Title: Proteins in serum-free conditioned medium of untreated rat NR8383 macrophages [1-224 of 448]

Rat NR8383 alveolar macrophages were starved overnight in low serum and then kept for 24 h in serum-free medium; the medium was cleared of cells and debris by centrifugation and filtration and its proteins were digested and analysed by label-free proteomics. This medium served as the baseline for comparing macrophage secretion after Poly(I:C) stimulation.

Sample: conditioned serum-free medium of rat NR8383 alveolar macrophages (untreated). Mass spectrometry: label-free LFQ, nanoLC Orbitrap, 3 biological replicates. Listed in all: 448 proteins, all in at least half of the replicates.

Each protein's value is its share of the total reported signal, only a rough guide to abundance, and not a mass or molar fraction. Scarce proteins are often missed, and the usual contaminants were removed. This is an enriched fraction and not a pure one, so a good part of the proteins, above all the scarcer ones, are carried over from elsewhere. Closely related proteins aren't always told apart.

1. Actb Actin, cytoplasmic 1  71000 ppm, annotated in: cytoplasm and cytoskeleton
2. Lyz1 Lysozyme C-1  62000 ppm, annotated in: secreted
3. B2m Beta-2-microglobulin  40000 ppm, annotated in: secreted
4. Psap Prosaposin  38000 ppm, annotated in: lysosome and secreted
5. Aldoa Fructose-bisphosphate aldolase A  33000 ppm, annotated in: cytoplasm and myofibril
6. Eno1 Alpha-enolase  23000 ppm, annotated in: cytoplasm and cell membrane
7. Anxa1 Annexin A1  20000 ppm, annotated in: nucleus and cytoplasm
8. Txn Thioredoxin  19000 ppm, annotated in: nucleus and cytoplasm
9. Tpi1 Triosephosphate isomerase  18000 ppm, annotated in: cytoplasm
10. Gpnmb Transmembrane glycoprotein NMB  17000 ppm, annotated in: cell membrane and melanosome membrane
11. Gapdh Glyceraldehyde-3-phosphate dehydrogenase  16000 ppm, annotated in: cytoplasm and cytosol
12. Prdx1 Peroxiredoxin-1  16000 ppm, annotated in: cytoplasm
13. Ctsd Cathepsin D  16000 ppm, annotated in: lysosome and melanosome
14. Pkm Pyruvate kinase PKM  15000 ppm, annotated in: cytoplasm and nucleus
15. Prdx5 Peroxiredoxin-5, mitochondrial  14000 ppm, annotated in: mitochondrion and cytoplasm
16. Hspa8 Heat shock cognate 71 kDa protein  14000 ppm, annotated in: cytoplasm and melanosome
17. Tmsb4x Thymosin beta-4  14000 ppm, annotated in: cytoplasm and cytoskeleton
18. Ldha L-lactate dehydrogenase A chain  14000 ppm, annotated in: cytoplasm
19. Pgk1 Phosphoglycerate kinase 1  13000 ppm, annotated in: cytoplasm and cytosol
20. Vim Vimentin  13000 ppm, annotated in: cytoplasm and cytoskeleton
21. Akr1b7 Aldo-keto reductase family 1 member B7  12000 ppm, annotated in: cytoplasm
22. Msn Moesin  12000 ppm, annotated in: cell membrane and cytoplasm
23. Anxa2 Annexin A2  11000 ppm, annotated in: secreted and extracellular space
24. Pfn1 Profilin-1  10000 ppm, annotated in: cytoplasm and cytoskeleton
25. Grn Progranulin  10000 ppm, annotated in: secreted and lysosome
26. Ppia Peptidyl-prolyl cis-trans isomerase A  9800 ppm, annotated in: cytoplasm and secreted
27. Lgals3 Galectin-3  9700 ppm, annotated in: cytoplasm and nucleus
28. Capg Macrophage-capping protein  9500 ppm, annotated in: nucleus and cytoplasm
29. Mmp9 Matrix metalloproteinase-9  9500 ppm, annotated in: secreted and extracellular space
30. Tkt Transketolase  9300 ppm
31. Arhgdia Rho GDP-dissociation inhibitor 1  9000 ppm, annotated in: cytoplasm
32. H2ac18 Histone H2A type 2-A  8800 ppm, annotated in: nucleus and chromosome
33. Hspa5 Endoplasmic reticulum chaperone BiP  8700 ppm, annotated in: endoplasmic reticulum and melanosome
34. Lpl Lipoprotein lipase  8700 ppm, annotated in: cell membrane and secreted
35. Nme2 Nucleoside diphosphate kinase B  8400 ppm, annotated in: cytoplasm and cell projection
36. Ctsb Cathepsin B  8400 ppm, annotated in: lysosome and melanosome
37. Gpi Glucose-6-phosphate isomerase  8000 ppm, annotated in: cytoplasm and secreted
38. Anxa5 Annexin A5  7700 ppm
39. Cfl1 Cofilin-1  7400 ppm, annotated in: nucleus and cytoplasm
40. Eef1a1 Elongation factor 1-alpha 1  7000 ppm, annotated in: cytoplasm and nucleus
41. H2bc1 Histone H2B type 1  6900 ppm, annotated in: nucleus and chromosome
42. Hsp90ab1 Heat shock protein HSP 90-beta  6900 ppm, annotated in: cytoplasm and melanosome
43. S100a11 Protein S100-A11  6600 ppm, annotated in: cytoplasm and nucleus
44. Eef2 Elongation factor 2  6300 ppm, annotated in: cytoplasm and nucleus
45. Pgam1 Phosphoglycerate mutase 1  6100 ppm
46. Ywhae 14-3-3 protein epsilon  5600 ppm, annotated in: nucleus and cytoplasm
47. Il1rn Interleukin-1 receptor antagonist protein  5300 ppm, annotated in: secreted
48. Vcp Transitional endoplasmic reticulum ATPase  5000 ppm, annotated in: cytoplasm and cytosol
49. Taldo1 Transaldolase  4800 ppm, annotated in: nucleus and cytoplasm
50. Cstb Cystatin-B  4600 ppm, annotated in: cytoplasm
51. Gdi2 Rab GDP dissociation inhibitor beta  4600 ppm, annotated in: cytoplasm and membrane
52. Mdh1 Malate dehydrogenase, cytoplasmic  4600 ppm, annotated in: cytoplasm and cytosol
53. Tpm3 Tropomyosin alpha-3 chain  4500 ppm, annotated in: cytoplasm and cytoskeleton
54. Actn4 Alpha-actinin-4  4400 ppm, annotated in: nucleus and cytoplasm
55. Pgd 6-phosphogluconate dehydrogenase, decarboxylating  4400 ppm, annotated in: cytoplasm
56. Ywhaz 14-3-3 protein zeta/delta  4300 ppm, annotated in: cytoplasm and melanosome
57. Tubb5 Tubulin beta-5 chain  4100 ppm, annotated in: cytoplasm and cytoskeleton
58. Fabp5 Fatty acid-binding protein 5  4100 ppm, annotated in: cytoplasm and nucleus
59. Cap1 Adenylyl cyclase-associated protein 1  3800 ppm, annotated in: cell membrane
60. P4hb Protein disulfide-isomerase  3800 ppm, annotated in: endoplasmic reticulum and melanosome
61. Gsn Gelsolin  3500 ppm, annotated in: secreted and cytoplasm
62. Vat1 Synaptic vesicle membrane protein VAT-1 homolog  3500 ppm, annotated in: cytoplasm and mitochondrion
63. H4c2 Histone H4  3300 ppm, annotated in: nucleus and chromosome
64. Hsp90aa1 Heat shock protein HSP 90-alpha  3300 ppm, annotated in: nucleus and cytoplasm
65. Nucb1 Nucleobindin-1  3300 ppm, annotated in: Golgi and cytoplasm
66. Ywhag 14-3-3 protein gamma  3100 ppm, annotated in: cytoplasm and cytosol
67. Hnrnpa2b1 Heterogeneous nuclear ribonucleoproteins A2/B1  2900 ppm, annotated in: nucleus and cytoplasm
68. Wdr1 WD repeat-containing protein 1  2900 ppm, annotated in: cytoplasm and cytoskeleton
69. Tuba1b/Tuba4a Tubulin alpha-1B chain  2800 ppm, annotated in: cytoplasm and cytoskeleton
70. Sod1 Superoxide dismutase [Cu-Zn]  2800 ppm, annotated in: cytoplasm and nucleus
71. Lta4h Leukotriene A-4 hydrolase  2700 ppm, annotated in: cytoplasm
72. App Amyloid-beta precursor protein  2700 ppm, annotated in: cell membrane and membrane
73. Pnp Purine nucleoside phosphorylase  2500 ppm, annotated in: cytoplasm
74. Idh1 Isocitrate dehydrogenase [NADP] cytoplasmic  2300 ppm, annotated in: cytoplasm and cytosol
75. Ccl6 C-C motif chemokine 6  2300 ppm, annotated in: secreted
76. Timp2 Metalloproteinase inhibitor 2  2300 ppm, annotated in: secreted
77. P16391 RT1 class I histocompatibility antigen, AA alpha chain  2200 ppm, annotated in: membrane
78. Actn1 Alpha-actinin-1  2200 ppm, annotated in: cytoplasm and cytoskeleton
79. Calr Calreticulin  2100 ppm, annotated in: endoplasmic reticulum and cytoplasm
80. Myl6 Myosin light polypeptide 6  2100 ppm
81. Gda Guanine deaminase  1900 ppm
82. Cndp2 Cytosolic non-specific dipeptidase  1900 ppm, annotated in: cytoplasm
83. Tpt1 Translationally-controlled tumor protein  1900 ppm, annotated in: cytoplasm
84. Tpm4 Tropomyosin alpha-4 chain  1900 ppm, annotated in: cytoplasm and cytoskeleton
85. Ywhah 14-3-3 protein eta  1900 ppm, annotated in: cytoplasm
86. Psma1 Proteasome subunit alpha type-1  1800 ppm, annotated in: cytoplasm and nucleus
87. Ctsz Cathepsin Z  1700 ppm, annotated in: secreted
88. Cst3 Cystatin-C  1700 ppm, annotated in: secreted
89. Akr1a1 Aldo-keto reductase family 1 member A1  1600 ppm, annotated in: cytoplasm and cytosol
90. Lgals3bp Galectin-3-binding protein  1600 ppm, annotated in: secreted and extracellular space
91. H3-3b Histone H3.1  1600 ppm, annotated in: nucleus and chromosome
92. Eif5a Eukaryotic translation initiation factor 5A-1  1600 ppm, annotated in: cytoplasm and nucleus
93. Cltc Clathrin heavy chain 1  1600 ppm, annotated in: cytoplasmic vesicle membrane and membrane
94. Ifi30 Gamma-interferon-inducible lysosomal thiol reductase  1500 ppm, annotated in: secreted and lysosome
95. Gstp1 Glutathione S-transferase P  1500 ppm, annotated in: cytoplasm and mitochondrion
96. Tagln2 Transgelin-2  1500 ppm
97. Atp6v1b2 V-type proton ATPase subunit B, brain isoform  1500 ppm, annotated in: apical cell membrane and melanosome
98. G6pdx Glucose-6-phosphate 1-dehydrogenase  1500 ppm, annotated in: cytoplasm and cytosol
99. Lasp1 LIM and SH3 domain protein 1  1500 ppm, annotated in: cytoplasm and cell cortex
100. Ncl Nucleolin  1500 ppm, annotated in: nucleus and nucleolus
101. Cd44 CD44 antigen  1400 ppm, annotated in: cell membrane and cell projection
102. Lgmn Legumain  1400 ppm, annotated in: lysosome
103. Eno2 Gamma-enolase  1400 ppm, annotated in: cytoplasm and cell membrane
104. Cotl1 Coactosin-like protein  1300 ppm, annotated in: cytoplasm and cytoskeleton
105. Pls3 Plastin-3  1300 ppm, annotated in: cytoplasm
106. Txnrd1 Thioredoxin reductase 1, cytoplasmic  1300 ppm, annotated in: cytoplasm
107. Myh9 Myosin-9  1300 ppm, annotated in: cytoplasm and cytoskeleton
108. Actr3 Actin-related protein 3  1300 ppm, annotated in: cytoplasm and cytoskeleton
109. Mmp12 Macrophage metalloelastase  1200 ppm, annotated in: secreted and extracellular space
110. Capzb F-actin-capping protein subunit beta  1200 ppm, annotated in: cytoplasm and cytoskeleton
111. Fabp4 Fatty acid-binding protein, adipocyte  1200 ppm, annotated in: cytoplasm and nucleus
112. Lmna Prelamin-A/C  1200 ppm, annotated in: nucleus and nucleoplasm
113. Akr1b1 Aldo-keto reductase family 1 member B1  1200 ppm, annotated in: cytoplasm
114. H1-4 Histone H1.4  1200 ppm, annotated in: nucleus and chromosome
115. Ppib Peptidyl-prolyl cis-trans isomerase B  1200 ppm, annotated in: endoplasmic reticulum and melanosome
116. Rnh1 Ribonuclease inhibitor  1200 ppm, annotated in: cytoplasm and nucleus
117. Mdh2 Malate dehydrogenase, mitochondrial  1200 ppm, annotated in: mitochondrion
118. Smpdl3a Cyclic GMP-AMP phosphodiesterase SMPDL3A  1100 ppm, annotated in: secreted
119. Rplp2 Large ribosomal subunit protein P2  1100 ppm
120. Pdia3 Protein disulfide-isomerase A3  1100 ppm, annotated in: endoplasmic reticulum and melanosome
121. Ostf1 Osteoclast-stimulating factor 1  1100 ppm, annotated in: cytoplasm
122. Mtpn Myotrophin  1100 ppm, annotated in: cytoplasm and nucleus
123. Stip1 Stress-induced-phosphoprotein 1  1000 ppm, annotated in: cytoplasm and nucleus
124. Mvp Major vault protein  1000 ppm, annotated in: cytoplasm and nucleus
125. Uba1 Ubiquitin-like modifier-activating enzyme 1  1000 ppm, annotated in: cytoplasm and mitochondrion
126. Blmh Bleomycin hydrolase  940 ppm, annotated in: cytoplasm and cytoplasmic granule
127. Eif4a2 Eukaryotic initiation factor 4A-II  930 ppm
128. Dpysl2 Dihydropyrimidinase-related protein 2  920 ppm, annotated in: cytoplasm and cytosol
129. Clic1 Chloride intracellular channel protein 1  910 ppm, annotated in: nucleus and cytoplasm
130. Dstn Destrin  890 ppm
131. Prdx2 Peroxiredoxin-2  880 ppm, annotated in: cytoplasm
132. Serpinb1a Leukocyte elastase inhibitor A  880 ppm, annotated in: secreted and cytoplasm
133. Psme1 Proteasome activator complex subunit 1  870 ppm
134. Calu Calumenin  840 ppm, annotated in: endoplasmic reticulum and Golgi
135. Fam3c Protein FAM3C  830 ppm, annotated in: secreted and cytoplasmic vesicle
136. Pdlim1 PDZ and LIM domain protein 1  820 ppm, annotated in: cytoplasm and cytoskeleton
137. Hk3 Hexokinase-3  790 ppm
138. RT1-Aw2 Class I histocompatibility antigen, Non-RT1.A alpha-1 chain  780 ppm, annotated in: membrane
139. Hspa4 Heat shock 70 kDa protein 4  760 ppm, annotated in: cytoplasm
140. Tubb4b Tubulin beta-4B chain  760 ppm, annotated in: cytoplasm and cytoskeleton
141. Eef1d Elongation factor 1-delta  750 ppm, annotated in: nucleus
142. Capza1 F-actin-capping protein subunit alpha-1  750 ppm, annotated in: cytoplasm and cytoskeleton
143. Arpc1b Actin-related protein 2/3 complex subunit 1B  740 ppm, annotated in: cytoplasm and cytoskeleton
144. Hmgb1 High mobility group protein B1  740 ppm, annotated in: nucleus and cytoplasm
145. Hnrnpa3 Heterogeneous nuclear ribonucleoprotein A3  730 ppm, annotated in: nucleus
146. Ccl3 C-C motif chemokine 3  710 ppm, annotated in: secreted
147. Hnrnpk Heterogeneous nuclear ribonucleoprotein K  710 ppm, annotated in: cytoplasm and nucleus
148. Pgls 6-phosphogluconolactonase  700 ppm, annotated in: cytoplasm
149. Pygl Glycogen phosphorylase, liver form  690 ppm, annotated in: cytoplasm and cytosol
150. Park7 Parkinson disease protein 7 homolog  690 ppm, annotated in: cell membrane and cytoplasm
151. Actr2 Actin-related protein 2  670 ppm, annotated in: cytoplasm and cytoskeleton
152. Mif Macrophage migration inhibitory factor  670 ppm, annotated in: secreted and cytoplasm
153. Alcam CD166 antigen  660 ppm, annotated in: cell membrane and cell projection
154. Lap3 Cytosol aminopeptidase  650 ppm, annotated in: cytoplasm
155. Yars1 Tyrosine--tRNA ligase, cytoplasmic  650 ppm, annotated in: cytoplasm and nucleus
156. Ywhaq 14-3-3 protein theta  640 ppm, annotated in: cytoplasm
157. Pdcd6ip Programmed cell death 6-interacting protein  630 ppm, annotated in: cytoplasm and cytosol
158. Ccn3 CCN family member 3  630 ppm, annotated in: secreted and cytoplasm
159. Glod4 Glyoxalase domain-containing protein 4  620 ppm, annotated in: mitochondrion
160. Plod1 Procollagen-lysine,2-oxoglutarate 5-dioxygenase 1  620 ppm, annotated in: rough endoplasmic reticulum membrane
161. Kpnb1 Importin subunit beta-1  610 ppm, annotated in: cytoplasm and nucleus
162. Pitpna Phosphatidylinositol transfer protein alpha isoform  610 ppm, annotated in: cytoplasm and nucleus
163. Anp32a Acidic leucine-rich nuclear phosphoprotein 32 family member A  610 ppm, annotated in: nucleus and cytoplasm
164. Cct2 T-complex protein 1 subunit beta  610 ppm, annotated in: cytoplasm
165. Ywhab 14-3-3 protein beta/alpha  600 ppm, annotated in: cytoplasm and melanosome
166. Comt Catechol O-methyltransferase  600 ppm, annotated in: cytoplasm and cell membrane
167. Atic Bifunctional purine biosynthesis protein ATIC  590 ppm, annotated in: cytoplasm and cytosol
168. Atp6v1e1 V-type proton ATPase subunit E 1  590 ppm, annotated in: apical cell membrane and cytoplasmic vesicle
169. Pdia4 Protein disulfide-isomerase A4  590 ppm, annotated in: endoplasmic reticulum and melanosome
170. Map4 Microtubule-associated protein 4  590 ppm, annotated in: cytoplasm and cytoskeleton
171. Kif27 Kinesin-like protein KIF27  580 ppm, detected in 2 of 3, annotated in: cytoplasm and cytoskeleton
172. Capza2 F-actin-capping protein subunit alpha-2  580 ppm
173. Met Hepatocyte growth factor receptor  570 ppm, annotated in: membrane
174. Hspe1 10 kDa heat shock protein, mitochondrial  570 ppm, annotated in: mitochondrion
175. Nme1 Nucleoside diphosphate kinase A  570 ppm, annotated in: cytoplasm and nucleus
176. Anxa4 Annexin A4  570 ppm, annotated in: zymogen granule membrane
177. St13 Hsc70-interacting protein  560 ppm, annotated in: cytoplasm
178. Rac1 Ras-related C3 botulinum toxin substrate 1  560 ppm, annotated in: cell membrane and melanosome
179. Cmpk1 UMP-CMP kinase  550 ppm, annotated in: nucleus and cytoplasm
180. Anpep Aminopeptidase N  540 ppm, annotated in: cell membrane
181. Ran/Rasl2-9 GTP-binding nuclear protein Ran  530 ppm, annotated in: nucleus and cytoplasm
182. Cct3 T-complex protein 1 subunit gamma  520 ppm, annotated in: cytoplasm
183. Fkbp1a Peptidyl-prolyl cis-trans isomerase FKBP1A  520 ppm, annotated in: cytoplasm and cytosol
184. Rpl5 Large ribosomal subunit protein uL18  520 ppm, annotated in: cytoplasm and nucleus
185. Hnrnpa1 Heterogeneous nuclear ribonucleoprotein A1  520 ppm, annotated in: nucleus and cytoplasm
186. Arpc2 Actin-related protein 2/3 complex subunit 2  520 ppm, annotated in: cytoplasm and cytoskeleton
187. Dpp7 Dipeptidyl peptidase 2  510 ppm, annotated in: lysosome and cytoplasmic vesicle
188. Cct5 T-complex protein 1 subunit epsilon  510 ppm, annotated in: cytoplasm and cytoskeleton
189. Set Protein SET  510 ppm, annotated in: cytoplasm and cytosol
190. Manf Mesencephalic astrocyte-derived neurotrophic factor  510 ppm, annotated in: secreted and endoplasmic reticulum
191. Ptma Prothymosin alpha  510 ppm, annotated in: nucleus
192. Pabpc1 Polyadenylate-binding protein 1  500 ppm, annotated in: cytoplasm and stress granule
193. Rps21 Small ribosomal subunit protein eS21  490 ppm, annotated in: cytoplasm and cytosol
194. Dbi Acyl-CoA-binding protein  490 ppm, annotated in: endoplasmic reticulum and Golgi
195. Sirpa Tyrosine-protein phosphatase non-receptor type substrate 1  490 ppm, detected in 2 of 3, annotated in: membrane
196. Eef1g Elongation factor 1-gamma  490 ppm
197. Ak2 Adenylate kinase 2, mitochondrial  490 ppm, annotated in: mitochondrion
198. Ctsc Dipeptidyl peptidase 1  490 ppm, annotated in: lysosome
199. Ppt1 Palmitoyl-protein thioesterase 1  480 ppm, annotated in: lysosome and secreted
200. Hmox1 Heme oxygenase 1  470 ppm, annotated in: endoplasmic reticulum
201. Rhoa Transforming protein RhoA  460 ppm, annotated in: cell membrane and cytoplasm
202. Qsox1 Sulfhydryl oxidase 1  460 ppm, annotated in: Golgi and secreted
203. Npm1 Nucleophosmin  450 ppm, annotated in: nucleus and nucleolus
204. Cct4 T-complex protein 1 subunit delta  430 ppm, annotated in: cytoplasm and melanosome
205. Nampt Nicotinamide phosphoribosyltransferase  430 ppm, annotated in: nucleus and cytoplasm
206. Rpsa Small ribosomal subunit protein uS2  420 ppm, annotated in: cell membrane and cytoplasm
207. Pepd Xaa-Pro dipeptidase  420 ppm
208. Clta Clathrin light chain A  410 ppm, annotated in: cytoplasmic vesicle membrane and membrane
209. Hint1 Adenosine 5'-monophosphoramidase HINT1  410 ppm, annotated in: cytoplasm and nucleus
210. Dpp3 Dipeptidyl peptidase 3  410 ppm, annotated in: cytoplasm
211. Wars1 Tryptophan--tRNA ligase, cytoplasmic  410 ppm, annotated in: cytoplasm
212. Rps12 Small ribosomal subunit protein eS12  410 ppm, annotated in: nucleus and nucleolus
213. Aco1 Cytoplasmic aconitate hydratase  400 ppm, annotated in: cytoplasm and cytosol
214. Gaa Lysosomal alpha-glucosidase  400 ppm, annotated in: lysosome
215. Snd1 Staphylococcal nuclease domain-containing protein 1  390 ppm, annotated in: cytoplasm and nucleus
216. Ctss Cathepsin S  390 ppm, annotated in: lysosome and secreted
217. Atp6ap1 V-type proton ATPase subunit S1  380 ppm, annotated in: endoplasmic reticulum and cytoplasmic vesicle
218. C1qtnf1 Complement C1q tumor necrosis factor-related protein 1  380 ppm, annotated in: secreted
219. Tcp1 T-complex protein 1 subunit alpha  370 ppm, annotated in: cytoplasm and cytosol
220. Ldhb L-lactate dehydrogenase B chain  370 ppm, annotated in: cytoplasm and mitochondrion
221. Ufm1 Ubiquitin-fold modifier 1  370 ppm, annotated in: nucleus and cytoplasm
222. Sod2 Superoxide dismutase [Mn], mitochondrial  370 ppm, annotated in: mitochondrion
223. Hsp90b1 Endoplasmin  370 ppm, annotated in: endoplasmic reticulum and sarcoplasmic reticulum lumen
224. Atp5if1 ATPase inhibitor, mitochondrial  360 ppm, annotated in: mitochondrion

Lysozyme, beta-2-microglobulin, prosaposin, cathepsins, progranulin, lipoprotein lipase and matrix metalloproteinase-9 reflect genuine macrophage secretion. Many abundant cytosolic proteins such as actin and glycolytic enzymes are also present, which in conditioned medium usually come from cell leakage or extracellular vesicles rather than classical secretion.